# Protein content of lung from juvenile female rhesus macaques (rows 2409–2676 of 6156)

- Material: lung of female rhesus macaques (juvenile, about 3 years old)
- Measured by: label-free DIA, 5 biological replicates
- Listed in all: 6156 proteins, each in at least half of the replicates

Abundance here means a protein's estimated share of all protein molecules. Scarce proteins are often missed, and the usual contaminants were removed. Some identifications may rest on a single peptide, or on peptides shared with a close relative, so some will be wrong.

2409. PXMP2 – Peroxisomal membrane protein 2: 15 ppm
2410. NAE1 – NEDD8-activating enzyme E1 regulatory subunit: 15 ppm
2411. SLC7A6 – Y+L amino acid transporter 2: 15 ppm, seen in 4 of 5
2412. AGO2 – Protein argonaute-2: 15 ppm
2413. CFAP44 – Cilia- and flagella-associated protein 44: 15 ppm
2414. PDS5B – PDS5 cohesin associated factor B: 15 ppm
2415. A0A1D5Q263: 15 ppm
2416. RBM25 – RNA-binding protein 25: 15 ppm
2417. A0A1D5R483: 15 ppm
2418. C1QC – Complement C1q C chain: 15 ppm
2419. G7NEN3: 15 ppm
2420. PEX14 – Peroxisomal membrane protein PEX14: 15 ppm
2421. GCK – Phosphotransferase: 15 ppm
2422. CSNK2B – Casein kinase II subunit beta: 15 ppm
2423. PECR – Peroxisomal trans-2-enoyl-CoA reductase: 15 ppm
2424. KPNA1 – Importin subunit alpha: 15 ppm
2425. EGK_19345 – Protein scribble homolog: 15 ppm
2426. FNBP1 – Formin binding protein 1: 15 ppm
2427. F6TKU8: 15 ppm
2428. EGK_14526 – CARMIL-like protein: 15 ppm
2429. CHD4 – Chromodomain-helicase-DNA-binding protein 4: 15 ppm
2430. GIMAP8 – GTPase IMAP family member 8: 15 ppm
2431. ABLIM1 – Actin-binding LIM protein 1 isoform b: 15 ppm
2432. GNAI1 – Guanine nucleotide-binding protein G(i) subunit alpha-1: 15 ppm
2433. LOC722431 – Peptidase S1 domain-containing protein: 15 ppm
2434. F7GXK2: 15 ppm
2435. EGK_16508 – Actin, cytoplasmic 1: 15 ppm
2436. ERI3 – ERI1 exoribonuclease 3: 15 ppm
2437. F6ZI29: 15 ppm
2438. SASH1 – SAM and SH3 domain-containing protein 1: 15 ppm
2439. A0A1D5QL88: 15 ppm
2440. TRIM21 – E3 ubiquitin-protein ligase TRIM21: 15 ppm
2441. SLC25A46 – Mitochondrial outer membrane protein SLC25A46: 15 ppm
2442. A0A1D5RG16: 15 ppm
2443. SEC14L2 – SEC14 like lipid binding 2: 15 ppm
2444. PHGDH – D-3-phosphoglycerate dehydrogenase: 15 ppm
2445. AIF1 – Allograft inflammatory factor 1: 15 ppm
2446. F7HI13: 15 ppm
2447. PIP4K2C – Phosphatidylinositol 5-phosphate 4-kinase type-2 gamma: 15 ppm
2448. F6UHS5: 15 ppm
2449. FRMD8 – FERM domain-containing protein 8: 15 ppm
2450. A0A1D5Q9I3: 15 ppm
2451. YAP1 – Yes1 associated transcriptional regulator: 15 ppm
2452. GMPPA – Mannose-1-phosphate guanylyltransferase regulatory subunit alpha: 15 ppm
2453. F6PU89: 15 ppm
2454. PC – Pyruvate carboxylase: 15 ppm
2455. EGK_01109 – Membrane-associated guanylate kinase, WW and PDZ domain-containing protein 3: 15 ppm
2456. PCK2 – Phosphoenolpyruvate carboxykinase [GTP], mitochondrial: 15 ppm
2457. HBG – Hemoglobin subunit gamma: 15 ppm
2458. THUMPD1 – THUMP domain-containing protein 1: 15 ppm
2459. EMC6 – ER membrane protein complex subunit 6: 15 ppm, seen in 3 of 5
2460. MTAP – S-methyl-5'-thioadenosine phosphorylase: 15 ppm
2461. EPN1 – Epsin 1: 15 ppm
2462. A0A1D5QU77: 15 ppm
2463. DDX46 – Probable ATP-dependent RNA helicase DDX46: 15 ppm
2464. A0A1D5RHL4: 15 ppm
2465. HIBCH – 3-hydroxyisobutyryl-CoA hydrolase: 15 ppm
2466. STXBP2 – Syntaxin binding protein 2: 15 ppm
2467. G7MSK1: 15 ppm, seen in 4 of 5
2468. GRHPR – Glyoxylate reductase/hydroxypyruvate reductase: 15 ppm
2469. A0A1D5QK00: 14 ppm, seen in 4 of 5
2470. NAPG – Gamma-soluble NSF attachment protein: 14 ppm
2471. CDC37 – Hsp90 co-chaperone Cdc37: 14 ppm
2472. RAB1A – RAB1A, member RAS onco family: 14 ppm
2473. NIT1 – Deaminated glutathione amidase: 14 ppm
2474. DNAJC11 – DnaJ heat shock protein family (Hsp40) member C11: 14 ppm
2475. DNAJA2 – DnaJ homolog subfamily A member 2: 14 ppm
2476. MTA2 – Metastasis associated 1 family member 2: 14 ppm
2477. ARL2 – ADP-ribosylation factor-like protein 2: 14 ppm
2478. PIN1 – Peptidyl-prolyl cis-trans isomerase: 14 ppm
2479. FCGR3A – Low affinity immunoglobulin gamma Fc region receptor III-A: 14 ppm
2480. TRPM7 – Signal peptide peptidase-like 2A: 14 ppm
2481. C4A – Putative: complement C4-A isoform 1: 14 ppm
2482. DTD2 – D-aminoacyl-tRNA deacylase 2: 14 ppm
2483. F6T360: 14 ppm
2484. A0A1D5QKA9: 14 ppm
2485. PPIL1 – Peptidyl-prolyl cis-trans isomerase: 14 ppm
2486. BTF3L4 – Transcription factor BTF3: 14 ppm
2487. LOC716161 – Thymidine phosphorylase: 14 ppm
2488. RP2 – Protein XRP2: 14 ppm
2489. EIF5B – Eukaryotic translation initiation factor 5B: 14 ppm
2490. MRI1 – Methylthioribose-1-phosphate isomerase: 14 ppm
2491. JAGN1 – Protein jagunal homolog 1: 14 ppm
2492. UBAP2L – Ubiquitin associated protein 2 like: 14 ppm
2493. EGK_08523 – Medium-chain acyl-CoA ligase ACSF2, mitochondrial: 14 ppm
2494. FAHD1 – Oxaloacetate tautomerase FAHD1, mitochondrial: 14 ppm
2495. PRPSAP1 – Phosphoribosyl pyrophosphate synthase-associated protein 1: 14 ppm
2496. UBE2L6 – E2 ubiquitin-conjugating enzyme: 14 ppm
2497. TPP2 – Tripeptidyl-peptidase 2: 14 ppm
2498. PRPS2 – Ribose-phosphate pyrophosphokinase 2: 14 ppm
2499. NISCH – Nischarin: 14 ppm
2500. A0A1D5Q845: 14 ppm
2501. SVIP – Small VCP interacting protein: 14 ppm
2502. OSBPL2 – Oxysterol-binding protein: 14 ppm
2503. A0A1D5Q0H3: 14 ppm
2504. NSDHL – Sterol-4-alpha-carboxylate 3-dehydrogenase, decarboxylating: 14 ppm
2505. CDC42BPG – Serine/threonine-protein kinase MRCK gamma: 14 ppm
2506. EGK_05914 – V-type proton ATPase subunit a: 14 ppm
2507. CRYZ – Quinone oxidoreductase: 14 ppm
2508. G7MI49: 14 ppm
2509. HTRA1 – Serine protease HTRA1: 14 ppm
2510. SMARCC2 – SWI/SNF complex subunit SMARCC2 isoform b: 14 ppm
2511. F7ALB7: 14 ppm
2512. PLD3 – 5'-3' exonuclease PLD3: 14 ppm
2513. STAM – Signal transducing adapter molecule 1: 14 ppm
2514. ANK2 – Ankyrin 2: 14 ppm
2515. A0A1D5QCH9: 14 ppm
2516. CRKL – Crk-like protein: 14 ppm
2517. A0A1D5QPJ3: 14 ppm
2518. SPON1 – Spondin-1: 14 ppm
2519. CD82 – Tetraspanin: 14 ppm
2520. CNPY4 – Canopy FGF signaling regulator 4: 14 ppm
2521. PRKCA – Protein kinase C: 14 ppm
2522. EGK_12329 – Tryptase alpha-1: 14 ppm
2523. GALE – UDP-glucose 4-epimerase: 14 ppm
2524. A0A1D5Q3P3: 14 ppm
2525. GOLM1 – Golgi membrane protein 1: 14 ppm
2526. VBP1 – Prefoldin subunit 3: 14 ppm
2527. TFPI – Tissue factor pathway inhibitor: 14 ppm
2528. SACM1L – Phosphatidylinositol-3-phosphatase SAC1: 14 ppm
2529. EGK_19779 – Serglycin: 14 ppm
2530. HSPA2 – Heat shock-related 70 kDa protein 2: 14 ppm
2531. ADAR – Double-stranded RNA-specific adenosine deaminase: 14 ppm
2532. SNX11 – Sorting nexin-11: 14 ppm, seen in 4 of 5
2533. STAR – U6 snRNA-associated Sm-like protein LSm1: 14 ppm
2534. NOP56 – Nucleolar protein 56: 14 ppm
2535. PTBP3 – Polypyrimidine tract-binding protein 3: 14 ppm
2536. A0A1D5Q2M3: 14 ppm
2537. A0A1D5Q2L0: 14 ppm
2538. LRBA – Lipopolysaccharide-responsive and beige-like anchor protein: 14 ppm
2539. ESYT2 – Extended synaptotagmin-2: 14 ppm
2540. CXADR – CXADR Ig-like cell adhesion molecule: 14 ppm
2541. RPIA – Ribose-5-phosphate isomerase: 14 ppm
2542. LIMS2 – LIM and senescent cell antigen-like-containing domain protein: 14 ppm
2543. F6V332: 14 ppm
2544. F6W8L6: 14 ppm
2545. TBCC – Tubulin-specific chaperone C: 14 ppm
2546. G7N397: 14 ppm
2547. EID3 – Non-structural maintenance of chromosomes element 4: 14 ppm, seen in 3 of 5
2548. PAWR – Pro-apoptotic WT1 regulator: 14 ppm
2549. A0A1D5Q442: 14 ppm, seen in 4 of 5
2550. ATP6V1H – V-type proton ATPase subunit H: 14 ppm
2551. GULP1 – PTB domain-containing engulfment adapter protein 1: 14 ppm
2552. EGK_09821 – Azurocidin: 14 ppm
2553. ASRGL1 – Isoaspartyl peptidase/L-asparaginase: 14 ppm
2554. A0A1D5Q513: 14 ppm
2555. COPS7A – COP9 signalosome complex subunit 7a: 14 ppm
2556. NCF4 – Neutrophil cytosol factor 4: 14 ppm
2557. PPP2R5C – Serine/threonine-protein phosphatase 2A 56 kDa regulatory subunit: 14 ppm
2558. A0A1D5R913: 14 ppm
2559. CPT1A – Carnitine O-palmitoyltransferase 1, liver isoform: 14 ppm
2560. GCDH – Glutaryl-CoA dehydrogenase, mitochondrial: 14 ppm
2561. GSTA4 – glutathione transferase: 14 ppm
2562. SPTLC1 – Serine palmitoyltransferase 1: 14 ppm
2563. A0A1D5R4B0: 14 ppm
2564. RCL1 – RNA 3'-terminal phosphate cyclase-like protein: 14 ppm
2565. TINF2 – Magnesium-dependent phosphatase 1: 14 ppm
2566. CNP – 2',3'-cyclic-nucleotide 3'-phosphodiesterase: 14 ppm
2567. HSPH1 – Heat shock protein 105 kDa: 14 ppm
2568. COMMD9 – COMM domain containing 9: 14 ppm
2569. RAB3GAP2 – RAB3 GTPase activating non-catalytic protein subunit 2: 14 ppm
2570. SNAPIN – SNARE-associated protein Snapin: 13 ppm
2571. C8A – Complement C8 alpha chain: 13 ppm
2572. CKAP4 – Cytoskeleton-associated protein 4: 13 ppm, seen in 4 of 5
2573. EGK_08979 – Caskin-2: 13 ppm
2574. MASP2 – Mannan-binding lectin serine protease 2: 13 ppm
2575. FARSA – Phenylalanine--tRNA ligase alpha subunit: 13 ppm
2576. LAMA5 – Laminin subunit alpha-5: 13 ppm
2577. PIR – Pirin: 13 ppm
2578. NDUFB3 – NADH dehydrogenase [ubiquinone] 1 beta subcomplex subunit 3: 13 ppm
2579. Srpx2 – Sushi repeat-containing protein SRPX2: 13 ppm
2580. EGK_15423 – Histone deacetylase: 13 ppm
2581. ATG3 – Ubiquitin-like-conjugating enzyme ATG3: 13 ppm
2582. DNTTIP1 – Deoxynucleotidyltransferase terminal-interacting protein 1: 13 ppm
2583. EGK_18849 – Rab11 family-interacting protein 2: 13 ppm
2584. PALS1 – Protein PALS1: 13 ppm
2585. C1S – Complement C1s subcomponent: 13 ppm
2586. MAP1S – Microtubule-associated protein 1S: 13 ppm
2587. CSNK1E – non-specific serine/threonine protein kinase: 13 ppm
2588. A0A1D5QGS0: 13 ppm
2589. RANBP3 – Ran-binding protein 3: 13 ppm
2590. ZADH2 – 15-oxoprostaglandin 13-reductase: 13 ppm
2591. A0A1D5R2C0: 13 ppm
2592. GSPT1 – Eukaryotic peptide chain release factor GTP-binding subunit ERF3A isoform 1: 13 ppm
2593. CCAR1 – Cell division cycle and apoptosis regulator protein 1: 13 ppm
2594. ARHGAP25 – Rho GTPase activating protein 25: 13 ppm
2595. CD34 – CD34 molecule: 13 ppm
2596. CCNY – Cyclin Y: 13 ppm
2597. A0A1D5Q0R1: 13 ppm
2598. NFKB1 – Nuclear factor NF-kappa-B p105 subunit: 13 ppm
2599. F7HET5: 13 ppm
2600. SMARCA2 – SWI/SNF related, matrix associated, actin dependent regulator of chromatin, subfamily a, member 2: 13 ppm
2601. OPLAH – 5-oxoprolinase, ATP-hydrolysing: 13 ppm
2602. NUDC – Nuclear migration protein nudC: 13 ppm
2603. UBE2E1 – E2 ubiquitin-conjugating enzyme: 13 ppm
2604. NUP210 – Nuclear pore membrane glycoprotein 210: 13 ppm
2605. AGPAT1 – 1-acyl-sn-glycerol-3-phosphate acyltransferase: 13 ppm
2606. FBLN2 – Fibulin-2: 13 ppm
2607. PAPLN – Papilin: 13 ppm
2608. A0A1D5RAS0: 13 ppm
2609. A0A1D5QEA3: 13 ppm
2610. SHROOM2 – Shroom family member 2: 13 ppm
2611. A0A1D5QQ67: 13 ppm
2612. F7HKB4: 13 ppm
2613. A0A1D5QTB6: 13 ppm
2614. EGK_05989 – Dr1-associated corepressor: 13 ppm
2615. FUCA2 – Alpha-L-fucosidase: 13 ppm
2616. F7GZF7: 13 ppm
2617. PRTFDC1 – Hypoxanthine phosphoribosyltransferase: 13 ppm
2618. PPP6R1 – Protein phosphatase 6 regulatory subunit 1: 13 ppm
2619. THOP1 – Thimet oligopeptidase: 13 ppm
2620. A0A1D5R7C9: 13 ppm
2621. H9FWY4: 13 ppm
2622. A0A1D5R3Z1: 13 ppm
2623. PPIC – Peptidyl-prolyl cis-trans isomerase: 13 ppm
2624. RAB6B – Ras-related protein Rab-6B: 13 ppm
2625. TP53BP2 – Tumor protein p53 binding protein 2: 13 ppm
2626. C2 – Complement C2: 13 ppm
2627. LARS – Leucine--tRNA ligase, cytoplasmic: 13 ppm
2628. DHCR7 – 7-dehydrocholesterol reductase: 13 ppm
2629. EGK_04303 – CAP-Gly domain-containing protein: 13 ppm
2630. EEF1E1 – Eukaryotic translation elongation factor 1 epsilon-1: 13 ppm
2631. ERG28 – Ergosterol biosynthesis 28 homolog: 13 ppm
2632. SKIC8 – Superkiller complex protein 8: 13 ppm
2633. PFDN5 – Prefoldin subunit 5: 13 ppm
2634. COX7C – Cytochrome c oxidase subunit 7C, mitochondrial: 13 ppm
2635. TBC1D13 – TBC1 domain family member 13: 13 ppm
2636. LNPK – Endoplasmic reticulum junction formation protein lunapark: 13 ppm
2637. CBX3 – Chromobox 3: 13 ppm
2638. ISLR – Immunoglobulin superfamily containing leucine-rich repeat protein: 13 ppm
2639. A0A1D5QS32: 13 ppm
2640. ADI1 – Acireductone dioxygenase: 13 ppm
2641. ATP2A2 – Calcium-transporting ATPase: 13 ppm
2642. STAG1 – Cohesin subunit SA: 13 ppm
2643. NCLN – Nicalin: 13 ppm
2644. SEC23IP – SEC23-interacting protein: 13 ppm
2645. PALD1 – Paladin: 13 ppm
2646. XRN2 – 5'-3' exoribonuclease: 13 ppm
2647. F7HNJ3: 13 ppm
2648. TNIP3 – TNFAIP3 interacting protein 3: 13 ppm, seen in 4 of 5
2649. NXN – Nucleoredoxin: 13 ppm
2650. F7H2Z6: 13 ppm
2651. SUN1 – Sad1 and UNC84 domain containing 1: 13 ppm
2652. A0A1D5R436: 13 ppm
2653. F7HQL2: 13 ppm
2654. A0A1D5QE57: 13 ppm
2655. SCYL3 – Protein-associating with the carboxyl-terminal domain of ezrin: 13 ppm
2656. RBM17 – Splicing factor 45: 13 ppm
2657. STRN – Striatin: 13 ppm
2658. SRP68 – Signal recognition particle subunit SRP68: 13 ppm
2659. AKAP1 – A-kinase anchor protein 1, mitochondrial: 13 ppm
2660. LLGL1 – Lethal(2) giant larvae protein homolog 1: 13 ppm
2661. TM9SF2 – Transmembrane 9 superfamily member: 13 ppm
2662. A0A1D5QGI9: 13 ppm
2663. CTDP1 – RNA polymerase II subunit A C-terminal domain phosphatase: 13 ppm
2664. VIPR1 – Vasoactive intestinal polypeptide receptor 1: 13 ppm
2665. A0A1D5QW74: 13 ppm, seen in 4 of 5
2666. F7BN69: 13 ppm
2667. EGK_05097 – Vitellogenin domain-containing protein: 13 ppm, seen in 3 of 5
2668. TNPO2 – Transportin 2: 13 ppm
2669. EGK_01019 – G-protein coupled receptors family 1 profile domain-containing protein: 13 ppm
2670. TIMM13 – Mitochondrial import inner membrane translocase subunit: 13 ppm
2671. F7GUM4: 13 ppm
2672. GSK3B – Glycogen synthase kinase-3 beta: 13 ppm
2673. SNCA – Alpha-synuclein: 13 ppm
2674. RSL1D1 – Ribosomal L1 domain-containing protein 1: 13 ppm
2675. A0A1D5Q4X0: 13 ppm
2676. CHMP4A – Transmembrane 9 superfamily member: 13 ppm